FTO (Alpha-ketoglutarate-dependent dioxygenase FTO) in Macaca fascicularis

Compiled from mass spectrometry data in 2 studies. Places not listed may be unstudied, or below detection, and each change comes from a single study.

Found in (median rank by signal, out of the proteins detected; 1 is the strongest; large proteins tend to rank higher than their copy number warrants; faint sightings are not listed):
• liver  no. 1700 of 4300 (1 study)
• cerebral cortex  no. 2500 of 5300 (1 study)
• spinal cord  no. 3100 of 5200 (1 study)